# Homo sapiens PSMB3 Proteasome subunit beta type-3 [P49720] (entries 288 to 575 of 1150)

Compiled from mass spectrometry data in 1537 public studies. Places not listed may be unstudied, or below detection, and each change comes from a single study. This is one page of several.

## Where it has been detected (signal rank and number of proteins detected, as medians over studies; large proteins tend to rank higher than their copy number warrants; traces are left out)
A2780 cells  #940 of 6100 (4 studies, 530 to 1300)
HPB-ALL cells  #690 of 3200 (1 study)
iPSC-derived dopaminergic neurons  #1100 of 8800 (1 study)
type 1 skeletal muscle fibers  #530 of 1900 (1 study)
monocytes (Homo sapiens with Zika virus)  #650 of 2800 (1 study)
amygdala  #500 of 1700 (1 study)
bone marrow mesenchymal stromal cells  #850 of 4800 (2 studies, 700 to 1000)
HFF-1 cells (Homo sapiens with Human betaherpesvirus 5)  #870 of 5100 (1 study)
3D bone model  #710 of 3300 (1 study)
liver  #840 of 4700 (21 studies, middle half 660 to 1100)
WI-38 cells  #620 of 2500 (1 study)
BJ-5ta cells  #990 of 6400 (1 study)
A673 cells  #950 of 5900 (2 studies, 810 to 1100)
epidermis  #560 of 2100 (4 studies, 390 to 1500)
adrenal gland  #980 of 6300 (3 studies, 830 to 1400)
OCI cells  #660 of 2900 (1 study)
myotubes  #620 of 2500 (3 studies, 600 to 930)
Huh7 cells (Homo sapiens with Dengue virus)  #530 of 1800 (1 study)
HK-2 cells  #840 of 4600 (2 studies, 320 to 1400)
SKOV3-IP1 cells  #990 of 6300 (1 study)
prostate cancer cells  #1000 of 7100 (3 studies, 880 to 1700)
gastric tumor tissue immune cells  #500 of 1600 (1 study)
internal thoracic artery endothelial cells  #680 of 3000 (1 study)
HPAF-II cells  #650 of 2700 (3 studies, 360 to 820)
A1847 cells  #830 of 4400 (1 study)
breast  #820 of 4200 (4 studies, 740 to 1700)
CD8+ T cells  #610 of 2400 (4 studies, 300 to 770)
GAMG cells  #1000 of 7000 (2 studies, 970 to 1100)
A549-ACE2 cells (Homo sapiens with Severe acute respiratory syndrome coronavirus 2)  #950 of 5700 (3 studies, 870 to 1400)
PC-3 cells  #960 of 5800 (10 studies, middle half 830 to 1100)
iPSC-derived myoblasts  #950 of 5700 (1 study)
GP2d cells  #990 of 6200 (1 study)
WaGa cells (Homo sapiens with Merkel cell polyomavirus)  #810 of 4200 (1 study)
BT-20 cells  #980 of 6000 (2 studies, 340 to 1600)
lymph node  #560 of 2000 (1 study)
THP-1 cells  #840 of 4400 (20 studies, middle half 650 to 1300)
conventional CD4+ T cells  #690 of 3000 (1 study)
MCF10A cells  #740 of 3400 (11 studies, middle half 680 to 1400)
neutrophils  #700 of 3100 (4 studies, 420 to 950)
bronchial epithelial cells (Homo sapiens with Severe acute respiratory syndrome coronavirus 2)  #930 of 5400 (1 study)
bronchial epithelial cells (Homo sapiens with Severe acute respiratory syndrome-related coronavirus)  #930 of 5400 (1 study)
amniotic fluid cells  #660 of 2700 (1 study)
A549 cells  #1000 of 6300 (28 studies, middle half 690 to 1300)
glioblastoma cells  #900 of 5000 (6 studies, 760 to 1500)
peripheral blood leukemia cells  #950 of 5600 (3 studies, 770 to 1100)
LOUCY cells  #770 of 3600 (1 study)
bone marrow mesenchymal progenitor cells  #750 of 3500 (1 study)
gastric cancer cell lines  #1100 of 7500 (1 study)
UPMD2 cells  #720 of 3200 (1 study)
adrenal medulla  #630 of 2400 (1 study)
bile  #580 of 2000 (2 studies, 480 to 680)
iPSC-derived cortical neurons  #950 of 5500 (2 studies, 740 to 1200)
SK-HEP-1 cells  #770 of 3600 (1 study)
lung tumor  #880 of 4700 (5 studies, 610 to 1200)
CD34+ hematopoietic stem/progenitor cells  #1100 of 7000 (1 study)
NBL-S cells  #800 of 3900 (1 study)
regulatory T cells  #720 of 3100 (1 study)
LPS141 cells  #1000 of 6600 (1 study)
Huh7 cells (Homo sapiens with Poliovirus)  #550 of 1800 (1 study)
SiHa cells  #490 of 1400 (1 study)
gastric tumor tissue  #500 of 1500 (1 study)
alveoli  #480 of 1400 (1 study)
CD3+ T cells  #720 of 3100 (1 study)
olfactory neuroepithelial cells  #700 of 2900 (1 study)
HCT116 cells  #930 of 5100 (32 studies, middle half 770 to 1200)
HEL cells  #970 of 5500 (1 study)
inner limiting membrane  #340 of 670 (1 study)
fibroblasts (Homo sapiens with human cytomegalovirus)  #1100 of 6600 (1 study)
Caco-2 cells  #880 of 4500 (7 studies, 170 to 1500)
head and neck squamous cell carcinoma tumor  #1300 of 9200 (1 study)
lymph node perfusate  #510 of 1500 (1 study)
THP-1 macrophages  #910 of 4800 (9 studies, middle half 780 to 1300)
gingiva  #500 of 1400 (1 study)
Mast97 cells  #1200 of 8700 (1 study)
H4 cells  #950 of 5100 (1 study)
ABC-1 cells  #770 of 3300 (1 study)
786-O cells  #580 of 1900 (2 studies, 300 to 860)
HFFF-TERT fibroblasts (Homo sapiens with human cytomegalovirus)  #1000 of 5800 (1 study)
pancreatic tumor  #950 of 5100 (4 studies, 740 to 1100)
hepatocytes  #800 of 3500 (7 studies, 500 to 1300)
cortical plate  #680 of 2600 (1 study)
LS174T cells  #920 of 4700 (2 studies, 800 to 1000)
chronic lymphocytic leukemia cells  #830 of 3800 (3 studies, 590 to 1200)
colorectal tumor  #860 of 4000 (5 studies, 630 to 1300)
lentoid bodies  #1300 of 8700 (1 study)
cultured adipocytes  #1000 of 6000 (1 study)
gastric tumor stroma  #530 of 1500 (1 study)
iPSC-derived astrocytes (Homo sapiens with JC polyomavirus)  #1200 of 7600 (1 study)
colon goblet cells  #1100 of 6800 (1 study)
RKO cells  #990 of 5200 (9 studies, middle half 750 to 1000)
monocytes  #730 of 2800 (3 studies, 520 to 940)
nasal epithelium ALI culture  #890 of 4300 (1 study)
fibroblasts  #1000 of 5700 (6 studies, 650 to 2200)
aortic endothelial cells  #1100 of 6100 (2 studies, 1000 to 1100)
Huh7 cells  #1100 of 6900 (13 studies, middle half 830 to 1300)
ALL-SIL cells  #790 of 3300 (1 study)
liver sinusoidal endothelial cells  #1100 of 6800 (1 study)
thymus  #760 of 3100 (1 study)
MAST109 cells  #1300 of 8700 (1 study)
JHOC-5 cells  #1100 of 6900 (2 studies, 1100 to 1200)
nasal epithelium ALI culture (Homo sapiens with Severe acute respiratory syndrome coronavirus 2)  #910 of 4300 (1 study)
MOLT-4 cells  #1000 of 5600 (2 studies, 940 to 1100)
LNCaP cells  #980 of 5000 (8 studies, middle half 640 to 1100)
1321N1 cells  #1400 of 11000 (1 study)
tear fluid and conjunctival cells  #460 of 1100 (1 study)
SK-N-SH cells  #800 of 3300 (1 study)
SK-N-SH cells (Homo sapiens with West Nile virus)  #790 of 3200 (1 study)
OSU-CLL cells  #400 of 840 (1 study)
left ventricle myocardium  #730 of 2700 (2 studies, 670 to 800)
pancreatic tumor epithelium  #790 of 3200 (1 study)
pancreatic cancer cells  #1100 of 6300 (3 studies, 680 to 1800)
blood neutrophils  #880 of 3900 (8 studies, middle half 740 to 1100)
ovarian tumor  #1200 of 7300 (3 studies, 960 to 1300)
umbilical cord blood  #660 of 2200 (1 study)
skin fibroblasts  #940 of 4400 (5 studies, 300 to 1100)
kidney tubulointerstitium  #1200 of 6800 (1 study)
bone marrow mesenchymal stem cells  #890 of 4000 (3 studies, 490 to 900)
Burkitt lymphoma tumor  #990 of 4900 (1 study)
Ewing sarcoma xenograft tumors (Homo sapiens with Mus musculus)  #1100 of 5600 (1 study)
mesenchymal stem cells  #980 of 4800 (4 studies, 490 to 2200)
skeletal muscle myotubes  #830 of 3400 (2 studies, 490 to 1200)
HEK293T cells (Homo sapiens with Severe acute respiratory syndrome coronavirus 2)  #1000 of 5200 (1 study)
HBEC3-KT cells  #970 of 4600 (1 study)
pancreas  #960 of 4500 (5 studies, 940 to 1400)
P12-ICHIKAWA cells  #820 of 3300 (1 study)
HSB-2 cells  #820 of 3300 (1 study)
colon  #940 of 4300 (9 studies, middle half 830 to 1100)
lung  #910 of 4000 (8 studies, middle half 620 to 1100)
KGN cells  #920 of 4100 (3 studies, 830 to 1300)
Capan-2 cells  #710 of 2400 (3 studies, 680 to 880)
NCI-H929 cells  #1300 of 8500 (1 study)
SU.86.86 cells  #1300 of 7900 (1 study)
SiHa cells (Homo sapiens with Human papillomavirus type 16)  #900 of 3900 (1 study)
embryo  #500 of 1200 (1 study)
acute myeloid leukemia cells  #950 of 4300 (1 study)
cardiac fibroblasts  #820 of 3200 (2 studies, 700 to 930)
H292 cells  #590 of 1700 (1 study)
mammary xenograft tumor (Homo sapiens with Mus musculus)  #1300 of 8100 (1 study)
heart left ventricle  #950 of 4300 (4 studies, 730 to 960)
heart  #860 of 3500 (4 studies, 540 to 2200)
primary hepatocytes  #1000 of 4900 (3 studies, 690 to 1100)
Patu-T cells  #760 of 2800 (1 study)
myoblasts  #750 of 2700 (2 studies, 560 to 940)
ventricular zone  #740 of 2600 (1 study)
MDA-MB-231 cells  #940 of 4100 (38 studies, middle half 640 to 1300)
low-density neutrophils  #830 of 3200 (1 study)
UMRC-2 cells  #720 of 2400 (1 study)
epidermal keratinocytes  #790 of 2900 (3 studies, 700 to 1100)
synovial fibroblasts  #930 of 4100 (2 studies, 860 to 1000)
BE(2)-C cells  #1100 of 5400 (2 studies, 710 to 1400)
LP-1 cells  #1300 of 8100 (1 study)
glioblastoma stem cells  #790 of 2900 (2 studies, 330 to 1300)
peripheral blood AML blasts  #1100 of 5500 (1 study)
C-28/I2 cells  #910 of 3800 (1 study)
hepatic stellate cells  #1200 of 6400 (1 study)
myocardium  #780 of 2800 (1 study)
LN-229 cells  #790 of 2900 (1 study)
ACHN cells  #860 of 3400 (1 study)
BT12 cells  #710 of 2400 (1 study)
carotid atherosclerotic plaque  #980 of 4400 (1 study)
C1R cells  #700 of 2200 (1 study)
lung alveoli  #610 of 1700 (1 study)
skeletal muscle  #690 of 2200 (15 studies, middle half 560 to 920)
HSMM-C3 cells  #960 of 4100 (1 study)
neural stem cells  #1400 of 8400 (2 studies, 1300 to 1400)
CD4+ CAR-T cells  #1100 of 5100 (1 study)
colon organoids  #860 of 3300 (3 studies, 610 to 1500)
honeycomb cyst airway  #890 of 3500 (1 study)
NCI-H1650 cells  #870 of 3300 (1 study)
skin tumor  #1200 of 6500 (1 study)
EOL-1 cells  #1200 of 5900 (1 study)
CHLA-266 cells  #790 of 2700 (1 study)
NCI-H660 cells  #1500 of 9500 (1 study)
naive B cells  #860 of 3300 (2 studies, 840 to 890)
brain  #1100 of 5100 (3 studies, 760 to 1300)
dermis  #760 of 2500 (2 studies, 540 to 980)
mature scar  #570 of 1400 (1 study)
SK-N-BE(2) cells  #1200 of 6600 (2 studies, 1200 to 1300)
HPAC cells  #740 of 2400 (3 studies, 740 to 1000)
dermal microvascular endothelial cells  #1200 of 6700 (2 studies, 1200 to 1300)
22Rv1 cells  #1100 of 5100 (8 studies, middle half 920 to 1300)
iPSC-derived podocytes  #880 of 3400 (1 study)
SK-OV-3 cells  #950 of 3900 (5 studies, 680 to 2700)
iPSC-derived cardiomyocytes  #1000 of 4600 (8 studies, middle half 860 to 1400)
dental pulp stem cells  #1000 of 4400 (1 study)
foreskin fibroblasts  #830 of 3000 (3 studies, 760 to 2400)
pericytes  #1200 of 6500 (1 study)
NB1 cells  #1400 of 8300 (2 studies, 700 to 2100)
limbal epithelial stem cells  #980 of 4100 (1 study)
exocrine pancreas parenchyma  #760 of 2500 (1 study)
infected red blood cells (Plasmodium falciparum with Homo sapiens)  #670 of 1900 (1 study)
B cells  #750 of 2400 (2 studies, 550 to 960)
keratinocytes  #980 of 4100 (6 studies, 420 to 1500)
surgical drain fluid  #630 of 1700 (1 study)
placenta barrier model  #1300 of 7000 (1 study)
skull  #1000 of 4200 (2 studies, 830 to 1200)
adipose-derived stem cells  #850 of 3100 (1 study)
left atrium  #1100 of 5300 (1 study)
endometrial stromal cells  #550 of 1300 (1 study)
skin-derived mast cells  #980 of 4100 (1 study)
striatum  #450 of 840 (1 study)
KCNR cells  #1400 of 8700 (1 study)
platelets  #890 of 3300 (6 studies, 460 to 1400)
HUVEC-CS cells  #1200 of 5900 (1 study)
Hs 766T cells  #760 of 2400 (2 studies)
SF188 cells  #810 of 2800 (1 study)
kidney tubular epithelial cells  #1500 of 9200 (1 study)
Hs68 cells  #530 of 1200 (1 study)
epithelium overlying fibroblastic foci  #780 of 2500 (1 study)
SD-1 cells  #1200 of 5700 (1 study)
nasal secretions  #580 of 1400 (1 study)
retina  #1000 of 4100 (2 studies, 940 to 1100)
THP-1 cells (Homo sapiens with Mycobacterium marinum)  #870 of 3100 (1 study)
lymphoblastoid cells  #950 of 3600 (2 studies, 560 to 1300)
SK-N-SH cells (Homo sapiens with Japanese encephalitis virus)  #890 of 3200 (1 study)
SW48 cells  #920 of 3400 (1 study)
cortical neurons  #730 of 2200 (1 study)
SIG-M5 cells  #1200 of 5800 (1 study)
NUGC cells  #750 of 2200 (1 study)
KYSE-270 cells  #1400 of 8300 (1 study)
pancreatic islets  #1100 of 4700 (3 studies, 1000 to 1100)
hepatocyte spheroids  #900 of 3200 (3 studies, 610 to 1300)
epiretinal membrane  #540 of 1200 (1 study)
abdominal aorta  #390 of 600 (1 study)
OVCAR-3 cells  #1400 of 7300 (3 studies, 610 to 2000)
kidney  #830 of 2700 (8 studies, middle half 770 to 970)
sonicate fluid  #690 of 1900 (2 studies, 540 to 830)
PEER cells  #930 of 3400 (1 study)
MRC-5 cells (Homo sapiens with Simian adenovirus Y25 with Severe acute respiratory syndrome coronavirus 2)  #1200 of 5900 (1 study)
cerebellar white matter  #480 of 890 (1 study)
left ventricle  #1100 of 5000 (5 studies, 870 to 1400)
differentiated neurons  #910 of 3200 (1 study)
RERF-LC-KJ cells  #920 of 3300 (1 study)
CD34+ bone marrow cells  #1000 of 4100 (1 study)
amnion  #740 of 2100 (1 study)
SK-N-BE(2) cells (Homo sapiens with Human alphaherpesvirus 3)  #1200 of 5600 (1 study)
adipocytes  #990 of 3700 (2 studies, 970 to 1000)
ascending colon  #770 of 2300 (1 study)
KARPAS-45 cells  #940 of 3400 (1 study)
MOLT-16 cells  #940 of 3400 (1 study)
dental pulp  #480 of 870 (1 study)
retinal pigment epithelium  #1400 of 7100 (1 study)
bronchial epithelial cells  #1100 of 4600 (2 studies, 910 to 1300)
KG-1a cells  #1300 of 6000 (1 study)
MM.1S cells  #1300 of 5900 (7 studies, 580 to 2700)
trophoblast stem cells  #1200 of 5200 (2 studies, 1100 to 1200)
Caco-2 cells (Homo sapiens with Severe acute respiratory syndrome coronavirus 2)  #1200 of 5100 (4 studies, 900 to 1300)
thyroid gland  #1000 of 4000 (3 studies, 410 to 1500)
olfactory mucosa  #950 of 3300 (1 study)
femoral artery  #990 of 3600 (1 study)
liver spheroids  #1300 of 5900 (1 study)
myoblasts (Homo sapiens with Zika virus)  #940 of 3300 (1 study)
cholangiocytes  #1400 of 7500 (1 study)
pheochromocytoma cells  #990 of 3600 (1 study)
medulla oblongata  #890 of 2900 (1 study)
Huh7 cells (Homo sapiens with Severe acute respiratory syndrome coronavirus 2)  #1300 of 5900 (2 studies, 1200 to 1300)
cortical organoids  #1200 of 4900 (4 studies, 750 to 1900)
brain microvascular endothelial cells  #1200 of 4900 (5 studies, 940 to 1500)
coronary artery smooth muscle cells  #1000 of 3600 (2 studies, 840 to 1200)
iPSC-derived microglia  #1100 of 4800 (4 studies, 600 to 1500)
C-33 A cells  #610 of 1400 (1 study)
VCaP cells  #1300 of 6300 (2 studies, 1200 to 1400)
PL-21 cells  #1300 of 5700 (1 study)
hCMEC/D3 cells  #1200 of 5500 (2 studies, 860 to 1600)
T-ALL cells  #1200 of 4800 (2 studies, 680 to 1600)
CFPAC-1 cells  #780 of 2200 (2 studies, 710 to 850)
right atrium  #1200 of 5200 (2 studies, 1100 to 1300)
CD4+CCR6+ T cells  #1200 of 5000 (1 study)
MO3.13 cells  #750 of 2000 (3 studies, 560 to 860)
HepaRG cells  #790 of 2200 (3 studies, 600 to 950)
tumor pericytes  #1300 of 5600 (1 study)
skin  #830 of 2400 (12 studies, middle half 640 to 1100)
subplate  #490 of 830 (1 study)
RCC4 cells  #1300 of 6300 (1 study)
esophageal epithelium  #840 of 2500 (1 study)
U1 cells (Homo sapiens with Human immunodeficiency virus 1)  #1400 of 6400 (1 study)
temporal artery  #1100 of 4200 (1 study)
RPTEC/TERT1 cells  #980 of 3300 (2 studies, 680 to 1300)
PL45 cells  #840 of 2500 (1 study)
SUIT-2 cells  #810 of 2300 (2 studies, 630 to 1000)
MKN cells  #800 of 2200 (1 study)
A549-hACE2 cells (Homo sapiens with Severe acute respiratory syndrome coronavirus 2)  #1400 of 6700 (1 study)
SW1710 cells  #860 of 2500 (1 study)
CCRF-CEM cells  #1000 of 3600 (1 study)
subcutaneous adipose tissue  #950 of 3100 (4 studies, 500 to 1400)
cartilage chondrocytes  #950 of 3100 (1 study)
NALM-6 cells  #1500 of 8100 (1 study)
OCI-AML2 cells  #1200 of 5200 (2 studies, 860 to 1600)